# Leucine-rich repeat-containing protein 47 (Lrrc47), Mus musculus [Q505F5] (entries 1 to 194 of 389)

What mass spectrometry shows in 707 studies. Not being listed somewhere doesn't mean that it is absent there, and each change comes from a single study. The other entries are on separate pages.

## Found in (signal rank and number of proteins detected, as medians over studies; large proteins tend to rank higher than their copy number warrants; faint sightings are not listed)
- mini-oocytes [no. 300 of 6000 (1 study)]
- late 2-cell embryo [no. 330 of 5200 (2 studies, 240 to 410)]
- late 1-cell embryo [no. 340 of 5200 (2 studies, 260 to 420)]
- spermatogonia [no. 400 of 5900 (2 studies, 320 to 490)]
- MII oocytes [no. 430 of 5200 (3 studies, 310 to 440)]
- NSC-34 cells [no. 510 of 6300 (1 study)]
- germinal vesicle oocytes [no. 400 of 3800 (2 studies, 370 to 430)]
- 8-cell embryo [no. 280 of 1900 (4 studies, 200 to 420)]
- 4-cell embryo [no. 290 of 1700 (4 studies, 190 to 380)]
- morula [no. 340 of 2400 (4 studies, 240 to 870)]
- full-grown oocytes [no. 390 of 3200 (2 studies, 320 to 460)]
- activated CD4+ T cells [no. 490 of 4600 (2 studies, 350 to 630)]
- embryonic cerebral cortex [no. 580 of 6200 (2 studies, 350 to 800)]
- spermatocytes [no. 620 of 7000 (1 study)]
- oocytes [no. 340 of 2000 (7 studies, 280 to 420)]
- embryo [no. 570 of 5400 (2 studies, 300 to 830)]
- 1-cell embryo [no. 360 of 2000 (2 studies, 310 to 410)]
- lymph node T cells [no. 670 of 7000 (1 study)]
- 2-cell embryo [no. 360 of 1800 (2 studies, 350 to 360)]
- spinal cord neural stem cells [no. 640 of 5400 (1 study)]
- reticulocytes [no. 410 of 2000 (1 study)]
- metaphase II oocytes [no. 380 of 1600 (1 study)]
- neuroblastoma tumor [no. 880 of 8200 (2 studies, 790 to 970)]
- mast cells [no. 810 of 6600 (1 study)]
- neocortex [no. 720 of 5100 (1 study)]
- blastocyst [no. 660 of 4200 (5 studies, 500 to 930)]
- ileum [no. 630 of 3800 (2 studies, 380 to 880)]
- midbrain [no. 730 of 5100 (1 study)]
- blood progenitor cells [no. 940 of 8300 (1 study)]
- B16-F10 cells [no. 890 of 7400 (1 study)]
- Neuro-2a cells [no. 750 of 5200 (4 studies, 640 to 1100)]
- head [no. 840 of 5800 (1 study)]
- activated B cells [no. 980 of 7800 (2 studies, 900 to 1100)]
- somites [no. 990 of 7500 (1 study)]
- LM3 cells [no. 880 of 5800 (1 study)]
- cytotoxic T cells [no. 940 of 6600 (5 studies, 900 to 1000)]
- Paneth cells [no. 780 of 4600 (1 study)]
- ML-1 cells [no. 970 of 7000 (1 study)]
- MH22a cells [no. 920 of 6300 (1 study)]
- Paneth cells (Mus musculus with Salmonella enterica) [no. 780 of 4600 (1 study)]
- Th2 cells [no. 990 of 7200 (2 studies, 830 to 1200)]
- anterior presomitic mesoderm [no. 1000 of 7500 (1 study)]
- distal colon [no. 910 of 6000 (1 study)]
- intestinal crypts [no. 730 of 3800 (2 studies, 120 to 1300)]
- proximal colon [no. 930 of 5900 (1 study)]
- posterior presomitic mesoderm [no. 1000 of 7400 (1 study)]
- primary neurons [no. 1200 of 9200 (1 study)]
- thalamus [no. 1200 of 8800 (1 study)]
- oocytes and preimplantation embryos [no. 630 of 2600 (1 study)]
- preosteoclasts [no. 920 of 5600 (1 study)]
- bone marrow pro/pre-B cells [no. 810 of 4200 (1 study)]
- T cells [no. 890 of 5100 (4 studies, 780 to 990)]
- N9 microglia [no. 1000 of 6300 (1 study)]
- pluripotent stem cells [no. 1100 of 7000 (1 study)]
- glomeruli [no. 1300 of 9700 (1 study)]
- retinal progenitor cells [no. 900 of 4700 (1 study)]
- Th17 cells [no. 900 of 4600 (2 studies, 770 to 1000)]
- CGR8 cells [no. 1000 of 6000 (1 study)]
- cortical neurons (Mus musculus with West Nile virus) [no. 930 of 4800 (1 study)]
- liver sinusoidal endothelial cells [no. 1100 of 6500 (1 study)]
- preCFU-E bone marrow progenitors [no. 910 of 4400 (1 study)]
- induced regulatory T cells [no. 840 of 3800 (1 study)]
- dentate gyrus [no. 860 of 3800 (2 studies, 830 to 890)]
- brainstem [no. 990 of 5000 (2 studies, 320 to 1700)]
- small intestine [no. 1100 of 6000 (2 studies, 880 to 1300)]
- lineage-negative bone marrow cells [no. 890 of 4000 (1 study)]
- naive CD4+ T cells [no. 830 of 3500 (4 studies, 530 to 930)]
- CD4+ T cells [no. 1100 of 6100 (9 studies, middle half 1000 to 1200)]
- immortalized bone marrow-derived macrophages [no. 950 of 4400 (5 studies, 790 to 1400)]
- Pfa1 cells [no. 910 of 4100 (1 study)]
- CD8+ T cells [no. 1200 of 6500 (15 studies, middle half 900 to 1200)]
- embryo head [no. 1200 of 7400 (1 study)]
- thymus [no. 1300 of 7800 (3 studies, 680 to 1400)]
- gastruloids [no. 1000 of 5000 (1 study)]
- naive CD8+ T cells [no. 1000 of 4700 (2 studies, 800 to 1200)]
- osteoclasts [no. 860 of 3400 (1 study)]
- spinal cord stem cell cultures [no. 1000 of 4900 (1 study)]
- lung tumor [no. 1000 of 5000 (2 studies, 810 to 1300)]
- tail tendon [no. 720 of 2300 (1 study)]
- neural progenitor cells [no. 1000 of 4600 (2 studies, 870 to 1200)]
- BV-2 cells [no. 1200 of 6000 (5 studies, 580 to 1300)]
- pancreatic islets [no. 1100 of 5900 (5 studies, 920 to 1400)]
- AML cells [no. 1100 of 5600 (1 study)]
- spleen B cells [no. 1200 of 5900 (2 studies, 1100 to 1200)]
- diaphragm [no. 1200 of 6100 (1 study)]
- pancreas [no. 1300 of 7000 (3 studies, 640 to 1700)]
- embryonic stem cells [no. 1100 of 5000 (25 studies, middle half 910 to 1300)]
- jejunum [no. 1100 of 5400 (3 studies, 500 to 2000)]
- RAW264.7 cells [no. 1100 of 5100 (4 studies, 590 to 1400)]
- inhibitory forebrain neurons [no. 940 of 3800 (1 study)]
- spleen [no. 1200 of 6300 (12 studies, middle half 1200 to 1600)]
- preMegE bone marrow progenitors [no. 1000 of 4200 (1 study)]
- liver endothelial cells [no. 1000 of 4100 (1 study)]
- B16 cells [no. 1200 of 5600 (1 study)]
- LLC cells [no. 1200 of 5500 (1 study)]
- peritoneal mast cells [no. 1100 of 4700 (1 study)]
- cortical neurons [no. 1100 of 4900 (9 studies, middle half 940 to 1200)]
- activated splenocytes [no. 1100 of 5000 (1 study)]
- cortical astrocytes [no. 1300 of 6500 (1 study)]
- blood myeloid cells [no. 1200 of 6000 (1 study)]
- T-cell blasts [no. 1000 of 4100 (1 study)]
- colon epithelial cells [no. 1100 of 4700 (5 studies, 820 to 2800)]
- hippocampal neurons [no. 1400 of 7300 (2 studies, 1200 to 1600)]
- pancreatic epithelial cells [no. 1200 of 5400 (1 study)]
- lens [no. 900 of 3100 (2 studies, 820 to 980)]
- MutuDC cells [no. 1300 of 6400 (1 study)]
- nucleus accumbens [no. 1200 of 5400 (1 study)]
- forebrain excitatory neurons [no. 1100 of 4700 (1 study)]
- natural killer cells [no. 1100 of 4600 (2 studies, 1100 to 1200)]
- CLU177 cells [no. 1100 of 4100 (1 study)]
- tendon [no. 790 of 2300 (1 study)]
- fibroblasts [no. 1300 of 6400 (2 studies, 980 to 1700)]
- glomerulus [no. 1300 of 6100 (3 studies, 1200 to 1600)]
- striatum [no. 1300 of 5400 (8 studies, middle half 1000 to 2100)]
- left atrium [no. 1300 of 5300 (2 studies, 930 to 1600)]
- right atrium [no. 1300 of 5500 (2 studies, 890 to 1700)]
- femur [no. 1400 of 6200 (1 study)]
- muscle satellite cells [no. 910 of 2700 (1 study)]
- pancreatic cancer organoids [no. 1300 of 5100 (1 study)]
- testis [no. 1300 of 5500 (8 studies, middle half 950 to 1600)]
- cortical cultures [no. 920 of 2700 (2 studies, 370 to 1500)]
- cardiac outflow tract [no. 1400 of 6200 (1 study)]
- cancer-associated fibroblasts [no. 1300 of 5500 (1 study)]
- prefrontal cortex [no. 1400 of 5600 (4 studies, 880 to 1600)]
- fetal liver HSPCs [no. 1100 of 3800 (1 study)]
- ovary [no. 1500 of 6900 (2 studies)]
- cultured microglia [no. 1500 of 7000 (1 study)]
- IMG microglial cells [no. 1600 of 7700 (2 studies, 1400 to 1900)]
- bone marrow monocytes [no. 1200 of 4100 (1 study)]
- forearm bone [no. 1500 of 6400 (1 study)]
- skin fibroblasts [no. 1300 of 5400 (1 study)]
- podocytes [no. 1400 of 5500 (2 studies, 1100 to 1600)]
- bone marrow inflammatory monocytes [no. 1500 of 6700 (1 study)]
- pelvis [no. 1400 of 6100 (1 study)]
- cultured hippocampal neurons [no. 1200 of 4400 (1 study)]
- paw skin [no. 1600 of 6900 (2 studies, 1400 to 1700)]
- E0771 cells [no. 1400 of 6000 (1 study)]
- large intestine [no. 1600 of 7300 (1 study)]
- intestine [no. 1700 of 7600 (3 studies, 1500 to 1700)]
- iKras PDAC cells [no. 1400 of 5100 (1 study)]
- MEF cells [no. 1400 of 5100 (1 study)]
- kidney glomerulus [no. 1800 of 8800 (1 study)]
- cortical cultures (Mus musculus with Human alphaherpesvirus 1) [no. 1200 of 4100 (1 study)]
- astrocytes [no. 1600 of 6800 (2 studies, 1200 to 1900)]
- hypothalamus [no. 1500 of 6000 (7 studies, 830 to 2400)]
- Ba/F3 cells [no. 1400 of 4900 (3 studies, 1100 to 1400)]
- immortalized macrophages [no. 1100 of 3400 (2 studies, 840 to 1400)]
- Hoxb8 progenitor cells [no. 1300 of 4800 (1 study)]
- neural retina [no. 1500 of 6200 (2 studies, 1500 to 1600)]
- colon epithelium (Mus musculus with Citrobacter rodentium) [no. 1600 of 6300 (1 study)]
- GT1-7 cells [no. 1200 of 3700 (1 study)]
- C2C12 cells [no. 1500 of 6100 (2 studies, 1500 to 1600)]
- tenocytes [no. 1600 of 6200 (1 study)]
- B cells [no. 1500 of 6000 (3 studies, 990 to 2400)]
- lung fibroblasts [no. 1700 of 7100 (1 study)]
- bone marrow-derived macrophages [no. 1300 of 4300 (12 studies, middle half 910 to 1700)]
- peritoneal exudate cells [no. 1400 of 4700 (1 study)]
- KPK cells [no. 1200 of 3700 (1 study)]
- BMA3.1A7 cells [no. 1500 of 5500 (1 study)]
- hepatoma cells [no. 1900 of 8600 (1 study)]
- embryonic fibroblasts [no. 1500 of 5300 (24 studies, middle half 1100 to 1700)]
- neural stem cells [no. 1200 of 3600 (4 studies, 820 to 1700)]
- colon (Mus musculus with Citrobacter rodentium) [no. 1400 of 4700 (1 study)]
- pericytes [no. 1500 of 5000 (1 study)]
- NIH-3T3 cells [no. 1400 of 4900 (7 studies, 1200 to 1700)]
- γδT17 cells [no. 1600 of 6100 (1 study)]
- renal proximal tubule cells [no. 930 of 2000 (1 study)]
- ventral tegmental area [no. 1200 of 3200 (1 study)]
- bone marrow [no. 1400 of 4400 (4 studies, 1000 to 1800)]
- cardiomyocytes [no. 1300 of 3900 (2 studies, 1200 to 1400)]
- stomach [no. 1800 of 7700 (3 studies, 1700 to 2500)]
- glomerular endothelial cells [no. 1300 of 4000 (1 study)]
- round spermatids [no. 1600 of 6100 (2 studies, 1400 to 1900)]
- gonadal adipose tissue [no. 1700 of 6400 (1 study)]
- marginal zone B cells [no. 1500 of 4900 (1 study)]
- bone marrow neutrophils [no. 1300 of 4000 (3 studies, 1100 to 2300)]
- splenic CD4+ T cells [no. 870 of 1700 (1 study)]
- splenic marginal zone B cells [no. 1500 of 4900 (1 study)]
- activated T cells [no. 1000 of 2300 (1 study)]
- splenic red pulp macrophages [no. 1700 of 6400 (1 study)]
- retina [no. 1400 of 4500 (12 studies, middle half 940 to 1600)]
- brain [no. 1500 of 4700 (44 studies, middle half 1300 to 1600)]
- cardiac endothelial cells [no. 1000 of 2100 (1 study)]
- muscle stem cells [no. 1700 of 5900 (2 studies, 1400 to 1900)]
- granulosa cells [no. 1200 of 3200 (1 study)]
- corpus callosum [no. 1600 of 5100 (2 studies, 1300 to 1800)]
- small cell lung cancer cells [no. 1700 of 5700 (1 study)]
- heart left ventricle [no. 1500 of 4600 (4 studies, 850 to 1700)]
- intestinal organoids [no. 1500 of 4600 (3 studies, 1200 to 1800)]
- lung adenocarcinoma cells [no. 1600 of 5500 (1 study)]
- primary hepatocytes [no. 1500 of 4900 (2 studies, 1200 to 1800)]
- alveolar type 2 cells [no. 1300 of 3700 (1 study)]
- lung neutrophils [no. 1400 of 4000 (2 studies)]
- peripheral nerve [no. 1200 of 2900 (1 study)]